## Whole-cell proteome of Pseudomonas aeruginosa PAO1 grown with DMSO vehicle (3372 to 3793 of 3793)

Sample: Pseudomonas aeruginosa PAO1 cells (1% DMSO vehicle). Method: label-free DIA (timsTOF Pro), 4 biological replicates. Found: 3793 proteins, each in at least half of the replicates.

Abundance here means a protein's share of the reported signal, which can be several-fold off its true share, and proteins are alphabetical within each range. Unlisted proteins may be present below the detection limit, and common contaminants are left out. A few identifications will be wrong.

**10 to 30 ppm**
symbol	description
ampDh2	N-acetylmuramoyl-L-alanine amidase
ampR	HTH-type transcriptional activator AmpR
amrZ	Transcription factor AmrZ
amtB	Ammonium transporter
aprE	Alkaline protease secretion protein AprE
arnD	Probable 4-deoxy-4-formamido-L-arabinose-phosphoundecaprenol deformylase ArnD
atuE	Putative isohexenylglutaconyl-CoA hydratase
ccmC	Heme exporter protein C
cifR	CifR
coIII	cytochrome-c oxidase
copS	Sensor protein
cyaA	Adenylate cyclase
cyaB	CyaB
estX	EstX
exaA	Quinoprotein ethanol dehydrogenase
fliO	Flagellar protein FliO
ftsW	Probable peptidoglycan glycosyltransferase FtsW
glgA	Glycogen synthase
grx	Glutaredoxin
kdpB	Potassium-transporting ATPase ATP-binding subunit
mdcA	Malonate decarboxylase alpha subunit
mexD	Efflux pump membrane transporter
mexE	Resistance-Nodulation-Cell Division (RND) multidrug efflux membrane fusion protein MexE
mexR	Multidrug resistance operon repressor
mmsR	MmsAB operon regulatory protein
modC	Molybdenum import ATP-binding protein ModC
mvfR	Multiple virulence factor regulator MvfR
nalC	NalC
napB	Periplasmic nitrate reductase, electron transfer subunit
napC	Cytochrome c-type protein
narH	Respiratory nitrate reductase beta chain
ndvB	Beta-monoglucosyldiacylglycerol synthase
nirG	Siroheme decarboxylase NirG subunit
nirJ	Heme d1 biosynthesis protein NirJ
nirQ	Denitrification regulatory protein NirQ
nqrD	Na(+)-translocating NADH-quinone reductase subunit D
oruR	Ornithine utilization regulator
PA0049	Uncharacterized protein PA0049
PA0073	Probable ATP-binding component of ABC transporter
PA0111	Transmembrane protein
PA0193	TauD/TfdA-like domain-containing protein
PA0194	TauD/TfdA-like domain-containing protein
PA0218	Probable transcriptional regulator
PA0226	3-oxoadipate CoA-transferase
PA0227	3-oxoadipate CoA-transferase
PA0275	Probable transcriptional regulator
PA0365	Twin-arginine translocation pathway signal protein
PA0391	Dynamin N-terminal domain-containing protein
PA0458	Probable major facilitator superfamily (MFS) transporter
PA0491	Probable transcriptional regulator
PA0544	Calcineurin-like phosphoesterase domain-containing protein
PA0545	FAD-binding FR-type domain-containing protein
PA0549	Uncharacterized protein
PA0557	SnoaL-like domain-containing protein
PA0561	Uncharacterized protein
PA0637	Phage tail protein
PA0724	Probable coat protein A of bacteriophage Pf1
PA0743	NAD-dependent L-serine dehydrogenase
PA0864	Probable transcriptional regulator
PA0929	Two-component response regulator
PA0930	histidine kinase
PA0957	Thioesterase domain-containing protein
PA1018	3-alpha,7-alpha, 12-alpha-trihydroxy-5-beta-cholest-24-enoyl-CoA hydratase
PA1050	CdaR family transcriptional regulator
PA1136	Probable transcriptional regulator
PA1167	Alginate lyase 2 domain-containing protein
PA1226	Probable transcriptional regulator
PA1295	YcgL domain-containing protein PA1295
PA1308	DUF2937 family protein
PA1334	Probable oxidoreductase
PA1379	Probable short-chain dehydrogenase
PA1466	Glutathione S-transferase
PA1499	Glycerate kinase
PA1572	ATP-NAD kinase
PA1613	TonB-dependent receptor
PA1631	Probable acyl-CoA dehydrogenase
PA1653	Probable transcriptional regulator
PA1836	Probable transcriptional regulator
PA1870	Phosphotransferase system, HPr-related protein
PA1957	NadR/Ttd14 AAA domain-containing protein
PA1960	CSD domain-containing protein
PA1991	Probable iron-containing alcohol dehydrogenase
PA2018	Efflux pump membrane transporter
PA2062	cysteine desulfurase
PA2068	Probable major facilitator superfamily (MFS) transporter
PA2109	DUF4142 domain-containing protein
PA2120	SnoaL-like domain-containing protein
PA2122	Fatty acid hydroxylase domain-containing protein
PA2123	Probable transcriptional regulator
PA2142	Probable short-chain dehydrogenase
PA2172	M42 family peptidase
PA2316	Probable transcriptional regulator
PA2321	Gluconokinase
PA2349	MetQ/NlpA family ABC transporter substrate-binding protein
PA2360	ImpA N-terminal domain-containing protein
PA2368	IraD/Gp25-like domain-containing protein
PA2373	Gp5/Type VI secretion system Vgr protein OB-fold domain-containing protein
PA2418	Putative quercetin 2,3-dioxygenase PA2418
PA2419	Probable hydrolase
PA2436	Secreted protein
PA2447	Probable transcriptional regulator
PA2477	Probable thiol:disulfide interchange protein
PA2480	Sensor protein QseC
PA2498	Uncharacterized protein
PA2525	Probable outer membrane protein
PA2531	Probable aminotransferase
PA2538	Transmembrane protein
PA2571	histidine kinase
PA2580	Flavodoxin-like fold domain-containing protein
PA2600	Luciferase-like domain-containing protein
PA2704	Probable transcriptional regulator
PA2724	Cyclic nucleotide-binding domain-containing protein
PA2750	TNase-like domain-containing protein
PA2766	Probable transcriptional regulator
PA2777	Formate/nitrite transporter family protein
PA2778	Peptidase C39-like domain-containing protein
PA2800	VacJ family lipoprotein
PA2829	Uncharacterized protein
PA2839	Extradiol ring-cleavage dioxygenase class III enzyme subunit B domain-containing protein
PA2848	Probable transcriptional regulator
PA2872	CHAD domain-containing protein
PA2909	Cobalt-precorrin-6A reductase
PA2912	Probable ATP-binding component of ABC transporter
PA2921	Probable transcriptional regulator
PA2927	Alpha/beta hydrolase
PA3036	Pyridoxamine 5'-phosphate oxidase putative domain-containing protein
PA3071	DUF58 domain-containing protein
PA3074	VWFA domain-containing protein
PA3078	histidine kinase
PA3342	DUF2804 domain-containing protein
PA3345	HPt domain-containing protein
PA3409	Probable transmembrane sensor
PA3423	Probable transcriptional regulator
PA3425	(S)-ureidoglycine aminohydrolase cupin domain-containing protein
PA3462	histidine kinase
PA3511	Probable short-chain dehydrogenase
PA3526	Probable outer membrane protein
PA3755	Nudix hydrolase domain-containing protein
PA3765	DUF2239 family protein
PA3784	Natural product biosynthesis protein
PA3847	SRPBCC family protein
PA4016	Peptidase C13
PA4065	ABC transporter permease
PA4139	Uncharacterized protein
PA4143	Probable toxin transporter
PA4167	Probable oxidoreductase
PA4319	Stage II sporulation protein M
PA4332	GGDEF domain-containing protein
PA4335	Ribbon-helix-helix domain-containing protein
PA4338	Acyltransferase 3 domain-containing protein
PA4368	RING-type E3 ubiquitin transferase
PA4531	4-hydroxy-3-methylbut-2-enyl diphosphate reductase
PA4532	Cobalt transport protein CbiM
PA4594	Probable ATP-binding component of ABC transporter
PA4625	Filamentous haemagglutinin FhaB/tRNA nuclease CdiA-like TPS domain-containing protein
PA4634	Abasic site processing protein
PA4802	CN hydrolase domain-containing protein
PA4830	Thioesterase domain-containing protein
PA4909	High-affinity branched-chain amino acid transport ATP-binding protein
PA4910	Branched chain amino acid ABC transporter ATP binding protein
PA4929	GGDEF domain-containing protein
PA4985	ABC transporter substrate-binding protein
PA4989	Probable transcriptional regulator
PA5017	EAL domain-containing protein
PA5048	Probable nuclease
PA5101	Phosphate ABC transporter substrate-binding protein
PA5121	Mechanosensitive ion channel family protein
PA5156	Methyltransferase domain-containing protein
PA5158	Probable outer membrane protein
PA5233	Flagellar protein FliL
PA5293	Probable transcriptional regulator
PA5306	Lipoprotein
PA5390	Probable peptidic bond hydrolase
PA5430	Sulphur transport domain-containing protein
PA5431	Probable transcriptional regulator
PA5477	DUF2914 domain-containing protein
pcaF	Beta-ketoadipyl-CoA thiolase
pirA	Ferric enterobactin receptor PirA
qteE	Quorum threshold expression element, QteE
recF	DNA replication and repair protein RecF
rpoH	RNA polymerase sigma factor RpoH
sdaB	L-serine dehydratase
sigX	ECF sigma factor SigX
speH	S-adenosylmethionine decarboxylase proenzyme
tatC	Sec-independent protein translocase protein TatC
tse6	NAD(P)(+) glycohydrolase toxin Tse6
ubiK	Ubiquinone biosynthesis accessory factor UbiK
wzx	O-antigen translocase
xcpW	Type II secretion system protein J
znuC	Zinc import ATP-binding protein ZnuC

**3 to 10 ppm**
symbol	protein
algA	Alginate biosynthesis protein AlgA
algZ	Alginate biosynthesis protein AlgZ/FimS
atuH	Putative very-long chain acyl-CoA synthetase
carP	Calcium-regulated beta-propeller protein CarP
catR	Transcriptional regulator CatR
desA	Delta-9 fatty acid desaturase, DesA
dgcB	DgcB, Dimethylglycine catabolism
dht	D-hydantoinase/dihydropyrimidinase
dinB	DNA polymerase IV
ercS	histidine kinase
exaB	Cytochrome c550
fan1	Fanconi-associated nuclease 1 homolog
fapF	Functional amyloid transporter FapF
flgM	Negative regulator of flagellin synthesis
foxR	Anti-sigma factor FoxR
halS	Putative AHL lactonase
hisJ	Periplasmic histidine-binding protein HisJ
hpcC	5-carboxy-2-hydroxymuconate semialdehyde dehydrogenase
hudA	Pyrrole-2-carboxylic acid decarboxylase
inaA	InaA protein
irlR	Two-component response regulator
ku	Non-homologous end joining protein Ku
lldP	L-lactate permease
mexF	Efflux pump membrane transporter
mifS	histidine kinase
moaB1	Molybdenum cofactor biosynthesis protein B
murJ	Probable lipid II flippase MurJ
narK1	Nitrite extrusion protein 1
PA0015	TPR repeat-containing protein PA0015
PA0032	Probable transcriptional regulator
PA0040	POTRA domain-containing protein
PA0186	Probable binding protein component of ABC transporter
PA0187	TauD/TfdA-like domain-containing protein
PA0214	Malonyl CoA-acyl carrier protein transacylase
PA0246	Probable major facilitator superfamily (MFS) transporter
PA0248	Probable transcriptional regulator
PA0253	Probable transcriptional regulator
PA0256	DUF4347 domain-containing protein
PA0279	Probable transcriptional regulator
PA0338	Sensor domain-containing diguanylate cyclase
PA0359	Multidrug transporter
PA0368	AB hydrolase-1 domain-containing protein
PA0434	TonB-dependent receptor
PA0439	Dihydrothymine dehydrogenase
PA0444	N-carbamoyl-beta-alanine amidohydrolase
PA0454	Integral membrane protein YccS N-terminal domain-containing protein
PA0505	Pyrroloquinoline quinone biosynthesis protein PqqE
PA0598	J domain-containing protein
PA0615	Phage protein
PA0616	Gp5/Type VI secretion system Vgr protein OB-fold domain-containing protein
PA0619	Probable bacteriophage protein
PA0624	Phage tail assembly protein
PA0625	Phage tail tape measure protein
PA0628	Phage late control D family protein
PA0629	Glycoside hydrolase family 19 protein
PA0638	Probable bacteriophage protein
PA0641	Probable bacteriophage protein
PA0728	Probable bacteriophage integrase
PA0776	Secreted protein
PA0788	Glycosyl transferase family 51 domain-containing protein
PA0791	Probable transcriptional regulator
PA0801	PepSY domain-containing protein
PA0816	Probable transcriptional regulator
PA0860	Probable ATP-binding/permease fusion ABC transporter
PA0877	Probable transcriptional regulator
PA0881	MmgE/PrpD family protein
PA0981	Uncharacterized protein
PA0988	Thioesterase domain-containing protein
PA1020	Probable acyl-CoA dehydrogenase
PA1021	Probable enoyl-CoA hydratase/isomerase
PA1037	Glycine transporter domain-containing protein
PA1117	Uncharacterized protein
PA1138	Probable transcriptional regulator
PA1182	Probable transcriptional regulator
PA1209	Rhodanese domain-containing protein
PA1223	Probable transcriptional regulator
PA1245	Uncharacterized protein
PA1264	Probable transcriptional regulator
PA1301	Probable transmembrane sensor
PA1316	Probable major facilitator superfamily (MFS) transporter
PA1328	Probable transcriptional regulator
PA1350	DUF899 domain-containing protein
PA1369	Uncharacterized protein
PA1404	Uncharacterized protein
PA1416	FAD-binding PCMH-type domain-containing protein
PA1434	Transglutaminase-like cysteine peptidase
PA1473	Flagellar biosynthesis protein FlhB
PA1600	Probable cytochrome c
PA1603	Probable transcriptional regulator
PA1647	Probable sulfate transporter
PA1656	ImpA N-terminal domain-containing protein
PA1668	Type IV / VI secretion system DotU domain-containing protein
PA1672	VOC domain-containing protein
PA1731	DUF403 domain-containing protein
PA1885	N-acetyltransferase domain-containing protein
PA1893	Penicillin acylase family protein
PA1932	Probable hydroxylase molybdopterin-containing subunit
PA1933	Probable hydroxylase large subunit
PA2005	Probable transcriptional regulator
PA2035	Probable decarboxylase
PA2127	Phosphoadenosine phosphosulphate reductase domain-containing protein
PA2134	DUF4142 domain-containing protein
PA2137	Response regulatory domain-containing protein
PA2158	Probable alcohol dehydrogenase (Zn-dependent)
PA2174	DUF1652 domain-containing protein
PA2179	Methyltransferase small domain-containing protein
PA2184	Uncharacterized protein
PA2190	Glucose starvation-inducible protein B
PA2206	Probable transcriptional regulator
PA2212	Putative 4-hydroxythreonine-4-phosphate dehydrogenase 2
PA2220	Putative transcriptional regulator
PA2224	Secreted protein
PA2230	Transglycosylase SLT domain-containing protein
PA2263	Probable 2-hydroxyacid dehydrogenase
PA2281	Probable transcriptional regulator
PA2282	Lipoprotein
PA2285	Peptidase M48, Ste24p
PA2289	TonB-dependent receptor
PA2296	Nitrate ABC transporter substrate-binding protein
PA2359	Probable transcriptional regulator
PA2361	IcmF-related N-terminal domain-containing protein
PA2431	FUSC family protein
PA2454	Methyltransferase domain-containing protein
PA2526	Probable Resistance-Nodulation-Cell Division (RND) efflux transporter
PA2534	Probable transcriptional regulator
PA2543	Translocation and assembly module subunit TamA
PA2681	Probable transcriptional regulator
PA2701	Probable major facilitator superfamily (MFS) transporter
PA2844	Winged helix-turn-helix domain-containing protein
PA2940	Probable acyl-CoA thiolase
PA2947	CobE/GbiG C-terminal domain-containing protein
PA3018	Uncharacterized protein
PA3024	Probable carbohydrate kinase
PA3089	DUF1853 family protein
PA3094	Probable transcriptional regulator
PA3211	Intermembrane phospholipid transport system permease protein MlaE
PA3261	Solute-binding protein family 3/N-terminal domain-containing protein
PA3398	Probable transcriptional regulator
PA3429	Probable epoxide hydrolase
PA3504	Probable aldehyde dehydrogenase
PA3518	Haem-oxygenase-associated N-terminal helices domain-containing protein
PA3519	Haem-oxygenase-associated N-terminal helices domain-containing protein
PA3630	Probable transcriptional regulator
PA3762	NGG1p interacting factor NIF3
PA3776	Probable transcriptional regulator
PA3782	Probable transcriptional regulator
PA3796	DUF937 domain-containing protein
PA3833	DNA polymerase III subunit chi
PA3890	Probable permease of ABC transporter
PA3900	Probable transmembrane sensor
PA3927	Probable transcriptional regulator
PA3953	Isochorismatase-like domain-containing protein
PA3986	Zinc ribbon domain-containing protein
PA4023	Probable transport protein
PA4045	Fe/B12 periplasmic-binding domain-containing protein
PA4064	Probable ATP-binding component of ABC transporter
PA4142	Probable secretion protein
PA4172	Probable nuclease
PA4313	Flippase-like domain-containing protein
PA4339	Probable phospholipase
PA4353	ACP phosphodiesterase
PA4405	DUF721 domain-containing protein
PA4424	UPF0102 protein PA4424
PA4539	Cell division protein ZapE
PA4571	Probable cytochrome c
PA4577	DksA C4-type domain-containing protein
PA4578	DUF3015 domain-containing protein
PA4579	DUF4105 domain-containing protein
PA4582	Band 7 domain-containing protein
PA4622	Probable major facilitator superfamily (MFS) transporter
PA4877	Rho termination factor N-terminal domain-containing protein
PA4927	DUF403 domain-containing protein
PA4978	ATP-grasp domain-containing protein
PA5029	Probable transcriptional regulator
PA5085	Probable transcriptional regulator
PA5086	Sel1 repeat family protein
PA5189	Probable transcriptional regulator
PA5290	MCM domain-containing protein
PA5295	Bifunctional diguanylate cyclase/phosphodiesterase
PA5381	Uncharacterized protein
PA5382	Probable transcriptional regulator
PA5391	DUF1028 domain-containing protein
PA5393	FAD-dependent oxidoreductase
PA5458	Acyltransferase 3 domain-containing protein
PA5464	DUF4105 domain-containing protein
PA5466	AEC family transporter
PA5526	Lipoprotein
PA5529	Probable sodium/proton antiporter
PA5544	TRAP C4-dicarboxylate transport system permease DctM subunit domain-containing protein
PA5547	HAD-IB family hydrolase
PA5551	Peptidase M23 domain-containing protein
pelF	PelF
phnN	Ribose 1,5-bisphosphate phosphokinase PhnN
pldA	Phospholipase D
plpD	Patatin-like protein, PlpD
pprA	Two-component sensor PprA
pslK	PslL
purU2	Formyltetrahydrofolate deformylase
pvdS	Sigma factor PvdS
pvdT	Pyoverdine export ATP-binding/permease protein PvdT
pyoS5	Pyocin S5
quiC1	3-dehydroshikimate dehydratase
rcpA	RcpA
rimJ	[Ribosomal protein uS5]-alanine N-acetyltransferase
rsuA	Ribosomal small subunit pseudouridine synthase A
sdsA1	Linear primary-alkylsulfatase
soxG	Sarcosine oxidase gamma subunit
ssuB1	Aliphatic sulfonates import ATP-binding protein SsuB 1
tadG	TadG
tauB	Taurine import ATP-binding protein TauB
toxR	Exotoxin A regulatory protein
treA	Periplasmic trehalase
tse2	Toxin Tse2
wspD	CheW-like domain-containing protein
wzm	Transport permease protein
xcpU	Type II secretion system protein H

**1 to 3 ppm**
gene	description
catC	Muconolactone Delta-isomerase
hisP	Histidine transport ATP-binding protein HisP
PA0068	YheV family metal-binding protein
PA0097	DUF2169 domain-containing protein
PA0107	Cytochrome c oxidase assembly protein CtaG
PA0646	Phage tail protein
PA1096	Flagellar protein FliT
PA1290	Probable transcriptional regulator
PA1300	Probable sigma-70 factor, ECF subfamily
PA1424	tRNA-uridine aminocarboxypropyltransferase
PA2547	Probable transcriptional regulator
PA3424	FAD dependent oxidoreductase domain-containing protein
PA3596	Probable methylated-DNA--protein-cysteine methyltransferase
PA4437	Tetratricopeptide repeat protein
PA4871	Transmembrane protein
plsY	Glycerol-3-phosphate acyltransferase